== Protein content of human HepG2 hepatoma cells treated with DMSO vehicle [1-226 of 7694] ==

HepG2 is a widely used human hepatoblastoma-derived cell line that keeps many hepatocyte functions. Here the cells were given only the DMSO vehicle for 6 h and lysed whole in detergent buffer with nuclease. They serve as the baseline for testing interleukin-6 and the analgesics acetaminophen and diclofenac.

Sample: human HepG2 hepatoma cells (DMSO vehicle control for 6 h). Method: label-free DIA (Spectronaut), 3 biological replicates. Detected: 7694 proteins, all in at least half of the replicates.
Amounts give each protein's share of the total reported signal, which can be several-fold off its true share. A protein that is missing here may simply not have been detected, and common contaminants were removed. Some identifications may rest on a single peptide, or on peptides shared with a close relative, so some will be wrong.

Histone H2A type 1-B/E (H2AC4/H2AC25/H2AC6): 4.4%; Histone H4 (H4C1): 4.2%; Histone H2B type 1-K (H2BC12/H2BC4): 4%; Histone H3.1 (H3C1): 2.1%; Elongation factor 1-alpha 1 (EEF1A1): 1.8%; Histone H1.4 (H1-4): 1.2%; Actin, cytoplasmic 1 (ACTB): 1.1%; Heat shock protein HSP 90-beta (HSP90AB1): 1.1%; Glyceraldehyde-3-phosphate dehydrogenase (GAPDH): 0.83%; Dehydrogenase/reductase SDR family member 2, mitochondrial (DHRS2): 0.8%; Tubulin alpha-1B chain (TUBA1B): 0.68%.
Peroxiredoxin-1 (PRDX1): 0.67%; Aldo-keto reductase family 1 member C1 (AKR1C1): 0.64%; Phosphatidylethanolamine-binding protein 1 (PEBP1): 0.58%; L-lactate dehydrogenase A chain (LDHA): 0.47%; Nucleolin (NCL): 0.45%; Pyruvate kinase PKM (PKM): 0.43%; Tubulin beta-4B chain (TUBB4B): 0.43%; Profilin-1 (PFN1): 0.43%; Tubulin beta chain (TUBB): 0.41%; Fructose-bisphosphate aldolase A (ALDOA): 0.4%; 10 kDa heat shock protein, mitochondrial (HSPE1): 0.39%.
Alpha-enolase (ENO1): 0.36%; Endoplasmin (HSP90B1): 0.36%; Ubiquitin-ribosomal protein eS31 fusion protein (RPS27A): 0.35%; 60 kDa heat shock protein, mitochondrial (HSPD1): 0.35%; Peptidyl-prolyl cis-trans isomerase B (PPIB): 0.34%; UDP-glucose 6-dehydrogenase (UGDH): 0.34%; Keratin, type II cytoskeletal 8 (KRT8): 0.33%; Heterogeneous nuclear ribonucleoproteins A2/B1 (HNRNPA2B1): 0.3%; Elongation factor 2 (EEF2): 0.3%; Endoplasmic reticulum chaperone BiP (HSPA5): 0.3%; Heat shock cognate 71 kDa protein (HSPA8): 0.3%.
Heat shock 70 kDa protein 1A (HSPA1A/HSPA1B): 0.29%; Small ribosomal subunit protein uS13 (RPS18): 0.29%; GTP-binding nuclear protein Ran (RAN): 0.28%; Glutamate dehydrogenase 1, mitochondrial (GLUD1): 0.28%; Adenosylhomocysteinase (AHCY): 0.28%; Peptidyl-prolyl cis-trans isomerase A (PPIA): 0.28%; Heterogeneous nuclear ribonucleoprotein K (HNRNPK): 0.28%; Isocitrate dehydrogenase [NADP] cytoplasmic (IDH1): 0.27%; ATP synthase F(1) complex subunit alpha, mitochondrial (ATP5F1A): 0.27%; Cofilin-1 (CFL1): 0.27%; Aldo-keto reductase family 1 member D1 (AKR1D1): 0.27%.
Small ribosomal subunit protein eS25 (RPS25): 0.26%; NAD(P)H dehydrogenase [quinone] 1 (NQO1): 0.26%; Peroxiredoxin-6 (PRDX6): 0.24%; Small ribosomal subunit protein uS3 (RPS3): 0.24%; Fatty acid-binding protein, liver (FABP1): 0.23%; Heat shock protein HSP 90-alpha (HSP90AA1): 0.23%; Keratin, type I cytoskeletal 18 (KRT18): 0.23%; Large ribosomal subunit protein eL6 (RPL6): 0.23%; Nucleoside diphosphate kinase B (NME2): 0.22%; Large ribosomal subunit protein uL15 (RPL27A): 0.22%; Aldehyde dehydrogenase, mitochondrial (ALDH2): 0.22%.
Fatty acid synthase (FASN): 0.22%; Heterogeneous nuclear ribonucleoproteins C1/C2 (HNRNPC): 0.22%; ADP/ATP translocase 2 (SLC25A5): 0.21%; Tubulin beta-2A chain (TUBB2A): 0.21%; Malate dehydrogenase, cytoplasmic (MDH1): 0.21%; Macrophage migration inhibitory factor (MIF): 0.2%; Heterogeneous nuclear ribonucleoprotein A1 (HNRNPA1): 0.2%; Annexin A5 (ANXA5): 0.2%; Large ribosomal subunit protein uL11 (RPL12): 0.19%; Keratin, type I cytoskeletal 19 (KRT19): 0.19%; Small ribosomal subunit protein uS9 (RPS16): 0.18%.
14-3-3 protein beta/alpha (YWHAB): 0.18%; Beta-actin-like protein 2 (ACTBL2): 0.18%; Protein disulfide-isomerase A4 (PDIA4): 0.18%; Phosphopentomutase (PGM2): 0.18%; Serine/arginine-rich splicing factor 3 (SRSF3): 0.17%; Aldehyde dehydrogenase 1A1 (ALDH1A1): 0.17%; Actin, aortic smooth muscle (ACTA2): 0.17%; Nucleophosmin (NPM1): 0.17%; Large ribosomal subunit protein uL30 (RPL7): 0.17%; Small ribosomal subunit protein uS15 (RPS13): 0.17%; Isocitrate dehydrogenase [NADP], mitochondrial (IDH2): 0.17%.
Small ribosomal subunit protein uS4 (RPS9): 0.17%; Protein disulfide-isomerase (P4HB): 0.17%; Eukaryotic initiation factor 4A-II (EIF4A2): 0.16%; Exosome complex component RRP40 (EXOSC3): 0.16%; Leucine-rich repeat-containing protein 59 (LRRC59): 0.16%; Small ribosomal subunit protein eS19 (RPS19): 0.16%; Protein disulfide-isomerase A3 (PDIA3): 0.16%; Large ribosomal subunit protein eL8 (RPL7A): 0.16%; Large ribosomal subunit protein uL4 (RPL4): 0.16%; Large ribosomal subunit protein eL27 (RPL27): 0.16%; Pyruvate kinase PKLR (PKLR): 0.16%.
ATP synthase F(1) complex subunit beta, mitochondrial (ATP5F1B): 0.15%; Large ribosomal subunit protein uL23 (RPL23A): 0.15%; Protein disulfide-isomerase A6 (PDIA6): 0.15%; Heterogeneous nuclear ribonucleoprotein U (HNRNPU): 0.15%; Large ribosomal subunit protein uL24 (RPL26): 0.15%; Small ribosomal subunit protein RACK1 (RACK1): 0.14%; Triosephosphate isomerase (TPI1): 0.14%; 116 kDa U5 small nuclear ribonucleoprotein component (EFTUD2): 0.14%; Small ribosomal subunit protein uS8 (RPS15A): 0.14%; Polyadenylate-binding protein 1 (PABPC1): 0.14%; Calreticulin (CALR): 0.14%.
Malate dehydrogenase, mitochondrial (MDH2): 0.14%; D-3-phosphoglycerate dehydrogenase (PHGDH): 0.14%; Small ribosomal subunit protein uS11 (RPS14): 0.14%; Activated RNA polymerase II transcriptional coactivator p15 (SUB1): 0.14%; X-ray repair cross-complementing protein 5 (XRCC5): 0.14%; Small ribosomal subunit protein uS2 (RPSA): 0.14%; Peroxiredoxin-2 (PRDX2): 0.14%; Small ribosomal subunit protein eS6 (RPS6): 0.14%; Large ribosomal subunit protein uL5 (RPL11): 0.14%; Poly(rC)-binding protein 2 (PCBP2): 0.14%; Large ribosomal subunit protein eL18 (RPL18): 0.14%.
Large ribosomal subunit protein uL1 (RPL10A): 0.14%; Trifunctional enzyme subunit beta, mitochondrial (HADHB): 0.14%; Acetyl-CoA acetyltransferase, cytosolic (ACAT2): 0.14%; TGF-beta receptor type-2 (TGFBR2): 0.14%; Stress-70 protein, mitochondrial (HSPA9): 0.13%; Large ribosomal subunit protein eL13 (RPL13): 0.13%; Serine--tRNA ligase, mitochondrial (SARS2): 0.13%; Small ribosomal subunit protein eS8 (RPS8): 0.13%; Mitochondrial fission regulator 2 (MTFR2): 0.13%; Large ribosomal subunit protein eL22 (RPL22): 0.13%; Histone H2B type 1-J (H2BC11/H2BC21): 0.13%.
Large ribosomal subunit protein uL13 (RPL13A): 0.13%; Elongation factor 1-gamma (EEF1G): 0.13%; Citrate synthase, mitochondrial (CS): 0.13%; Elongation factor Tu, mitochondrial (TUFM): 0.12%; Heterogeneous nuclear ribonucleoprotein A3 (HNRNPA3): 0.12%; Chloride intracellular channel protein 1 (CLIC1): 0.12%; Small ribosomal subunit protein eS28 (RPS28): 0.12%; Phosphoglycerate mutase 1 (PGAM1): 0.12%; Heterogeneous nuclear ribonucleoprotein R (HNRNPR): 0.12%; Small ribosomal subunit protein uS5 (RPS2): 0.12%; Transcription factor SOX-12 (SOX12): 0.12%.
Large ribosomal subunit protein eL15 (RPL15): 0.12%; Transitional endoplasmic reticulum ATPase (VCP): 0.12%; Large ribosomal subunit protein eL14 (RPL14): 0.11%; Glutathione S-transferase omega-1 (GSTO1): 0.11%; Large ribosomal subunit protein eL31 (RPL31): 0.11%; Poly(rC)-binding protein 1 (PCBP1): 0.11%; Small ribosomal subunit protein eS7 (RPS7): 0.11%; Large ribosomal subunit protein uL2 (RPL8): 0.11%; Large ribosomal subunit protein uL22 (RPL17): 0.11%; Prohibitin 1 (PHB1): 0.11%; Small ribosomal subunit protein eS4, X isoform (RPS4X): 0.11%.
High mobility group protein B1 (HMGB1): 0.11%; Thioredoxin domain-containing protein 5 (TXNDC5): 0.11%; Heterogeneous nuclear ribonucleoprotein H (HNRNPH1): 0.11%; Transketolase (TKT): 0.11%; Small ribosomal subunit protein eS10 (RPS10): 0.11%; Phosphoglycerate kinase 1 (PGK1): 0.11%; Y-box-binding protein 1 (YBX1): 0.1%; Probable ATP-dependent RNA helicase DDX5 (DDX5): 0.1%; Eukaryotic translation initiation factor 5A-1 (EIF5A): 0.1%; Spliceosome RNA helicase DDX39B (DDX39B): 0.1%; Phosphoserine aminotransferase (PSAT1): 0.1%.
Large ribosomal subunit protein eL24 (RPL24): 0.1%; T-complex protein 1 subunit theta (CCT8): 0.1%; RNA-binding protein FUS (FUS): 0.098%; Liver carboxylesterase 1 (CES1): 0.097%; Large ribosomal subunit protein eL36 (RPL36): 0.097%; Non-selective voltage-gated ion channel VDAC1 (VDAC1): 0.097%; Sulfotransferase 1A1 (SULT1A1): 0.097%; Non-POU domain-containing octamer-binding protein (NONO): 0.097%; Heterogeneous nuclear ribonucleoprotein D0 (HNRNPD): 0.096%; Gamma-enolase (ENO2): 0.096%; T-complex protein 1 subunit gamma (CCT3): 0.096%.
Proliferating cell nuclear antigen (PCNA): 0.096%; Serine/arginine-rich splicing factor 7 (SRSF7): 0.095%; Histone H1.0 (H1-0): 0.095%; Ubiquitin-like FUBI-ribosomal protein eS30 fusion protein (FAU): 0.094%; Large ribosomal subunit protein uL10 (RPLP0): 0.094%; Histone H3-7 (H3-7): 0.094%; T-complex protein 1 subunit zeta (CCT6A): 0.094%; Large ribosomal subunit protein uL14 (RPL23): 0.093%; Histone H2A.Z (H2AZ1/H2AZ2): 0.093%; Calnexin (CANX): 0.092%; Dolichyl-diphosphooligosaccharide--protein glycosyltransferase 48 kDa subunit (DDOST): 0.091%.
Delta-1-pyrroline-5-carboxylate synthase (ALDH18A1): 0.091%; Small ribosomal subunit protein eS1 (RPS3A): 0.09%; Heterogeneous nuclear ribonucleoprotein M (HNRNPM): 0.09%; Histone H1.2 (H1-2): 0.09%; Large ribosomal subunit protein uL3 (RPL3): 0.088%; Small ribosomal subunit protein uS12 (RPS23): 0.088%; Alpha-actinin-1 (ACTN1): 0.087%; Large ribosomal subunit protein eL34 (RPL34): 0.087%; ATP-citrate synthase (ACLY): 0.087%; X-ray repair cross-complementing protein 6 (XRCC6): 0.087%; Putative heat shock protein HSP 90-beta 2 (HSP90AB2P): 0.087%.
Clathrin heavy chain 1 (CLTC): 0.087%; Histone H1.5 (H1-5): 0.086%; Transaldolase (TALDO1): 0.086%; 6-phosphogluconate dehydrogenase, decarboxylating (PGD): 0.085%; Ribosome-binding protein 1 (RRBP1): 0.085%; T-complex protein 1 subunit alpha (TCP1): 0.085%; Prostaglandin E synthase 3 (PTGES3): 0.084%; Serine hydroxymethyltransferase, mitochondrial (SHMT2): 0.083%; NADPH--cytochrome P450 reductase (POR): 0.082%; ATP-dependent RNA helicase DDX3X (DDX3X): 0.082%; C-1-tetrahydrofolate synthase, cytoplasmic (MTHFD1): 0.08%.
Villin-1 (VIL1): 0.079%; Core histone macro-H2A.1 (MACROH2A1): 0.079%; Prelamin-A/C (LMNA): 0.078%; Small ribosomal subunit protein uS10 (RPS20): 0.078%; StAR-related lipid transfer protein 9 (STARD9): 0.077%; Farnesyl pyrophosphate synthase (FDPS): 0.077%; Actin, cytoplasmic 2 (ACTG1): 0.076%; Non-selective voltage-gated ion channel VDAC2 (VDAC2): 0.074%; Dolichyl-diphosphooligosaccharide--protein glycosyltransferase subunit 1 (RPN1): 0.074%; Acyl-coenzyme A thioesterase 1 (ACOT1): 0.074%; Sodium/potassium-transporting ATPase subunit alpha-1 (ATP1A1): 0.074%.
14-3-3 protein epsilon (YWHAE): 0.074%; Ras-related protein Rab-1B (RAB1B): 0.074%; Small ribosomal subunit protein eS26 (RPS26): 0.073%; Filamin-A (FLNA): 0.073%; Triokinase/FMN cyclase (TKFC): 0.073%; Insulin-like growth factor 2 mRNA-binding protein 1 (IGF2BP1): 0.073%; Regulator of nonsense transcripts 2 (UPF2): 0.073%; Cathepsin D (CTSD): 0.073%; Heterogeneous nuclear ribonucleoprotein L (HNRNPL): 0.073%; Large ribosomal subunit protein eL29 (RPL29): 0.072%; Bifunctional purine biosynthesis protein ATIC (ATIC): 0.072%.
Endoplasmic reticulum resident protein 29 (ERP29): 0.072%; Ribosomal protein eS27-like (RPS27L): 0.072%; Elongation factor 1-delta (EEF1D): 0.071%; Serine/arginine-rich splicing factor 6 (SRSF6): 0.071%; Thioredoxin-dependent peroxide reductase, mitochondrial (PRDX3): 0.071%; Very large A-kinase anchor protein (CRYBG3): 0.071%.

Histones, translation elongation factors, cytoskeletal proteins, chaperones and glycolytic enzymes lead the list, as expected for a proliferating cell line. Liver-type proteins such as the fatty acid-binding protein FABP1 and the bile-acid enzyme AKR1D1 are also prominent.